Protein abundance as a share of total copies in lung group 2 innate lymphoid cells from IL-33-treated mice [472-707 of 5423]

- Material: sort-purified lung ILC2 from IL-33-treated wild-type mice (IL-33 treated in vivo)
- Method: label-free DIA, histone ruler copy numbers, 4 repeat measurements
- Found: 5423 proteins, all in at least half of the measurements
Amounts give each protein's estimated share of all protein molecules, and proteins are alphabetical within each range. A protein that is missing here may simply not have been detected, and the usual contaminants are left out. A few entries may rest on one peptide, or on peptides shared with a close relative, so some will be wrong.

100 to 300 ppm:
Costars family protein ABRACL (Abracl); 3-ketoacyl-CoA thiolase, mitochondrial (Acaa2); Short-chain specific acyl-CoA dehydrogenase, mitochondrial (Acads); Actin-like protein 6A (Actl6a); Alcohol dehydrogenase class-3 (Adh5); Activator of 90 kDa heat shock protein ATPase homolog 1 (Ahsa1); 4-trimethylaminobutyraldehyde dehydrogenase (Aldh9a1); Annexin A4 (Anxa4); DNA repair nuclease/redox regulator APEX1 (Apex1); Apoptosis inhibitor 5 (Api5); ADP-ribosylation factor 6 (Arf6); PRA1 family protein 3 (Arl6ip5); cAMP-regulated phosphoprotein 19 (Arpp19); Sodium/potassium-transporting ATPase subunit alpha-1 (Atp1a1); Sodium/potassium-transporting ATPase subunit beta-3 (Atp1b3); ATP synthase F(1) complex subunit epsilon, mitochondrial (Atp5f1e); ATPase inhibitor, mitochondrial (Atp5if1); ATP synthase peripheral stalk subunit F6, mitochondrial (Atp5pf); Phospholipid-transporting ATPase (Atp8b4); B-cell receptor-associated protein 31 (Bcap31); Bridging integrator 2 (Bin2); Transcription factor BTF3 (Btf3).
Mitotic checkpoint protein BUB3 (Bub3); Complement component 1 Q subcomponent-binding protein, mitochondrial (C1qbp); Calpain-1 catalytic subunit (Capn1); Calpain-2 catalytic subunit (Capn2); Core-binding factor subunit beta (Cbfb); Chromobox protein homolog 5 (Cbx5); CD48 antigen (Cd48); CCHC-type zinc finger nucleic acid binding protein (Cnbp); Coronin-1C (Coro1c); Coronin-7 (Coro7); Cytochrome c oxidase subunit 5A, mitochondrial (Cox5a); Tyrosine-protein kinase CSK (Csk); Cysteine and glycine-rich protein 1 (Csrp1); Cytochrome b5 (Cyb5a); Cytochrome c1, heme protein, mitochondrial (Cyc1); CYFIP-related Rac1 interactor B (Cyrib); Drebrin-like protein (Dbnl); m7GpppX diphosphatase (Dcps); Dolichyl-diphosphooligosaccharide--protein glycosyltransferase 48 kDa subunit (Ddost); D-dopachrome decarboxylase (Ddt); ATP-dependent RNA helicase DDX1 (Ddx1); 2,4-dienoyl-CoA reductase [(3E)-enoyl-CoA-producing], mitochondrial (Decr1).
Dihydrofolate reductase (Dhfr); ATP-dependent RNA helicase DHX15 (Dhx15); Dihydrolipoyl dehydrogenase, mitochondrial (Dld); DnaJ homolog subfamily A member 2 (Dnaja2); DnaJ homolog subfamily C member 8 (Dnajc8); DnaJ homolog subfamily C member 9 (Dnajc9); Dedicator of cytokinesis protein 2 (Dock2); Deoxyuridine 5'-triphosphate nucleotidohydrolase (Dut); Dynein light chain 1, cytoplasmic (Dynll1); EF-hand domain-containing protein D2 (Efhd2); 116 kDa U5 small nuclear ribonucleoprotein component (Eftud2); Eukaryotic translation initiation factor 1 (Eif1); Eukaryotic translation initiation factor 2 subunit 2 (Eif2s2); Eukaryotic translation initiation factor 2 subunit 3, X-linked (Eif2s3x); Eukaryotic translation initiation factor 3 subunit A (Eif3a); Eukaryotic translation initiation factor 3 subunit B (Eif3b); Eukaryotic translation initiation factor 3 subunit E (Eif3e); Eukaryotic translation initiation factor 3 subunit H (Eif3h); Eukaryotic translation initiation factor 3 subunit I (Eif3i); Eukaryotic translation initiation factor 3 subunit J-A (Eif3j1); Eukaryotic translation initiation factor 3 subunit L (Eif3l); Eukaryotic translation initiation factor 4H (Eif4h).
Eukaryotic translation initiation factor 6 (Eif6); Elongin-B (Elob); Endoplasmic reticulum aminopeptidase 1 (Erap1); ERO1-like protein alpha (Ero1a); Eukaryotic peptide chain release factor subunit 1 (Etf1); RNA-binding protein EWS (Ewsr1); Ezrin (Ezr); Fumarate hydratase, mitochondrial (Fh); Mitochondrial fission 1 protein (Fis1); Peptidyl-prolyl cis-trans isomerase FKBP2 (Fkbp2); Peptidyl-prolyl cis-trans isomerase FKBP4 (Fkbp4); Formin-like protein 1 (Fmnl1); Formin-binding protein 1 (Fnbp1); Far upstream element-binding protein 1 (Fubp1); RNA-binding protein FUS (Fus); Ras GTPase-activating protein-binding protein 1 (G3bp1); H/ACA ribonucleoprotein complex subunit 1 (Gar1); Golgi-associated plant pathogenesis-related protein 1 (Glipr2); Lactoylglutathione lyase (Glo1); Glyoxalase domain-containing protein 4 (Glod4); Ganglioside GM2 activator (Gm2a); Glutathione peroxidase 1 (Gpx1).
Growth factor receptor-bound protein 2 (Grb2); H-2 class II histocompatibility antigen, A beta chain (H2-Ab1); H-2 class I histocompatibility antigen, Q7 alpha chain (H2-Q7); Histone H2B type 3-B (H2bc26/H2bu2); Histone H3.1 (H3c1); Hydroxyacyl-coenzyme A dehydrogenase, mitochondrial (Hadh); Histone deacetylase 1 (Hdac1); Hexokinase-1 (Hk1); High mobility group protein B3 (Hmgb3); Heterogeneous nuclear ribonucleoprotein L-like (Hnrnpll); 3-hydroxyacyl-CoA dehydrogenase type-2 (Hsd17b10); Isocitrate dehydrogenase (Idh3b); Isocitrate dehydrogenase [NAD] subunit gamma 1, mitochondrial (Idh3g); Inositol monophosphatase 1 (Impa1); Immunity-related GTPase family M protein 1 (Irgm1); Integrin alpha-L (Itgal); Integrin beta-2 (Itgb2); Lysine--tRNA ligase (Kars1); KH domain-containing, RNA-binding, signal transduction-associated protein 1 (Khdrbs1); Vesicular integral-membrane protein VIP36 (Lman2); Lamin-B2 (Lmnb2); Leucine-rich repeat-containing protein 59 (Lrrc59).
U6 snRNA-associated Sm-like protein LSm2 (Lsm2); U6 snRNA-associated Sm-like protein LSm6 (Lsm6); U6 snRNA-associated Sm-like protein LSm8 (Lsm8); Mesencephalic astrocyte-derived neurotrophic factor (Manf); Mitogen-activated protein kinase 1 (Mapk1); DNA replication licensing factor MCM2 (Mcm2); DNA replication licensing factor MCM4 (Mcm4); NAD-dependent malic enzyme, mitochondrial (Me2); Malectin (Mlec); S-methyl-5'-thioadenosine phosphorylase (Mtap); Mitochondrial carrier homolog 2 (Mtch2); C-1-tetrahydrofolate synthase, cytoplasmic (Mthfd1); Monofunctional C1-tetrahydrofolate synthase, mitochondrial (Mthfd1l); Myosin-11 (Myh11); Myosin, light chain 12A, regulatory, non-sarcomeric (Myl12a); N-acetylneuraminate-9-phosphate synthase (Nans); Nucleosome assembly protein 1-like 1 (Nap1l1); Nucleosome assembly protein 1-like 4 (Nap1l4); NADH dehydrogenase [ubiquinone] 1 alpha subcomplex subunit 13 (Ndufa13); NADH dehydrogenase [ubiquinone] 1 alpha subcomplex subunit 8 (Ndufa8); NADH dehydrogenase [ubiquinone] 1 alpha subcomplex subunit 9, mitochondrial (Ndufa9); NADH dehydrogenase [ubiquinone] 1 beta subcomplex subunit 10 (Ndufb10).
NADH dehydrogenase [ubiquinone] iron-sulfur protein 3, mitochondrial (Ndufs3); Nuclear factor NF-kappa-B p105 subunit (Nfkb1); Protein Niban 1 (Niban1); Nucleolar protein 58 (Nop58); NPC intracellular cholesterol transporter 2 (Npc2); Nucleoplasmin-3 (Npm3); NSFL1 cofactor p47 (Nsfl1c); Nuclear migration protein nudC (Nudc); Cleavage and polyadenylation specificity factor subunit 5 (Nudt21); Osteoclast-stimulating factor 1 (Ostf1); Ubiquitin thioesterase OTUB1 (Otub1); Polyadenylate-binding protein 1 (Pabpc1); Platelet-activating factor acetylhydrolase IB subunit beta (Pafah1b1); Bifunctional phosphoribosylaminoimidazole carboxylase/phosphoribosylaminoimidazole succinocarboxamide synthetase (Paics); Serine/threonine-protein kinase PAK 2 (Pak2); 28 kDa heat- and acid-stable phosphoprotein (Pdap1); Programmed cell death protein 10 (Pdcd10); Programmed cell death protein 4 (Pdcd4); Programmed cell death 6-interacting protein (Pdcd6ip); Pyruvate dehydrogenase E1 component subunit alpha, somatic form, mitochondrial (Pdha1); Protein disulfide-isomerase A4 (Pdia4); PDZ and LIM domain protein 1 (Pdlim1).
PHD finger-like domain-containing protein 5A (Phf5a); Plectin (Plec); Peptidyl-prolyl cis-trans isomerase D (Ppid); Peptidyl-prolyl cis-trans isomerase-like 1 (Ppil1); Prolyl endopeptidase (Prep); Glucosidase 2 subunit beta (Prkcsh); Pre-mRNA-processing factor 19 (Prpf19); Ribose-phosphate pyrophosphokinase 1 (Prps1); Phosphoserine aminotransferase (Psat1); 26S proteasome regulatory subunit 4 (Psmc1); 26S proteasome regulatory subunit 7 (Psmc2); 26S proteasome regulatory subunit 6A (Psmc3); 26S proteasome regulatory subunit 6B (Psmc4); 26S proteasome regulatory subunit 8 (Psmc5); 26S proteasome regulatory subunit 10B (Psmc6); 26S proteasome non-ATPase regulatory subunit 11 (Psmd11); 26S proteasome non-ATPase regulatory subunit 12 (Psmd12); 26S proteasome non-ATPase regulatory subunit 13 (Psmd13); 26S proteasome non-ATPase regulatory subunit 3 (Psmd3); 26S proteasome non-ATPase regulatory subunit 6 (Psmd6); Proteasome assembly chaperone 2 (Psmg2); Ras-related protein Rab-14 (Rab14).
Ras-related protein Rab-1A (Rab1a); Ras-related protein Rab-2A (Rab2a); Ras-related protein Rab-5A (Rab5a); Ras-related protein Rab-8A (Rab8a); Arginine--tRNA ligase, cytoplasmic (Rars1); Recombining binding protein suppressor of hairless (Rbpj); Regulator of chromosome condensation (Rcc1); Large ribosomal subunit protein eL39 (Rpl39); Dolichyl-diphosphooligosaccharide--protein glycosyltransferase subunit 2 (Rpn2); RNA-splicing ligase RtcB homolog (Rtcb); RuvB-like 1 (Ruvbl1); Histone deacetylase complex subunit SAP18 (Sap18); Small COPII coat GTPase SAR1B (Sar1b); Serine--tRNA ligase, cytoplasmic (Sars1); Protein transport protein Sec61 subunit gamma (Sec61g); Selenoprotein H (Selenoh); Septin-11 (Septin11); Splicing factor 3B subunit 3 (Sf3b3); S-phase kinase-associated protein 1 (Skp1); Mitochondrial 2-oxoglutarate/malate carrier protein (Slc25a11); Electrogenic aspartate/glutamate antiporter SLC25A12, mitochondrial (Slc25a12); SWI/SNF-related matrix-associated actin-dependent regulator of chromatin subfamily A member 5 (Smarca5).
Staphylococcal nuclease domain-containing protein 1 (Snd1); U1 small nuclear ribonucleoprotein 70 kDa (Snrnp70); Superoxide dismutase [Mn], mitochondrial (Sod2); Leukosialin (Spn); Spermidine synthase (Srm); Serine/arginine-rich splicing factor 6 (Srsf6); Serine/arginine-rich splicing factor 7 (Srsf7); Translocon-associated protein subunit alpha (Ssr1); Hsc70-interacting protein (St13); Signal transducer and activator of transcription 1 (Stat1); Stimulator of interferon genes protein (Sting1); Small ubiquitin-related modifier 1 (Sumo1); SUN domain-containing protein 2 (Sun2); Surfeit locus protein 4 (Surf4); Heterogeneous nuclear ribonucleoprotein Q (Syncrip); TAF15 RNA polymerase II, TATA box binding protein (TBP)-associated factor (Taf15); Antigen peptide transporter 1 (Tap1); Antigen peptide transporter 2 (Tap2); Tubulin-specific chaperone A (Tbca); Transcription elongation factor A protein 1 (Tcea1); Translation machinery-associated protein 7 (Tma7); Transmembrane emp24 domain-containing protein 9 (Tmed9).
Tropomodulin-3 (Tmod3); Transformer-2 protein homolog beta (Tra2b); Translin (Tsn); Tubulin alpha-1C chain (Tuba1c); Tubulin beta-6 chain (Tubb6); Twinfilin-2 (Twf2); Thioredoxin-like protein 1 (Txnl1); SUMO-activating enzyme subunit 2 (Uba2); Ubiquitin-conjugating enzyme E2 D3 (Ube2d3/Ube2d2); Ubiquitin-conjugating enzyme E2 K (Ube2k); NEDD8-conjugating enzyme Ubc12 (Ube2m); Cytochrome b-c1 complex subunit 9 (Uqcr10); Cytochrome b-c1 complex subunit Rieske, mitochondrial (Uqcrfs1); Valine--tRNA ligase (Vars1); Vasodilator-stimulated phosphoprotein (Vasp); Exportin-1 (Xpo1).